**Drosophila melanogaster Dmel\CG6834 (FI23918p1) [Q9VGJ7]**

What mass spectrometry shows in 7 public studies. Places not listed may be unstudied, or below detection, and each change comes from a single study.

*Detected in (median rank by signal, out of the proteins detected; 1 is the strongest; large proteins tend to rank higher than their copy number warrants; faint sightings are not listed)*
* head  #860 of 5100 (2 studies, 350 to 1400)
* male accessory gland  #860 of 1600 (1 study)
* prepupa  #2100 of 6900 (1 study)
* midgut  #1300 of 2400 (1 study)
* larva  #2300 of 5100 (2 studies, 1700 to 2800)

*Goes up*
* dissected guts of adult male Drosophila melanogaster | P. entomophila infection (6 h) vs uninfected | 1.7× (n=5)
* dissected guts of adult male Drosophila melanogaster | P. entomophila infection (16 h) vs uninfected | 1.6× (n=5)
* dissected guts of adult female Drosophila melanogaster | P. entomophila infection (16 h) vs uninfected | 1.8× (n=5)

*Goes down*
* fat body of third instar Drosophila melanogaster larvae | POLγ exonuclease-deficient mtDNA mutator vs tamas wild-type control | 2.7× (n=4)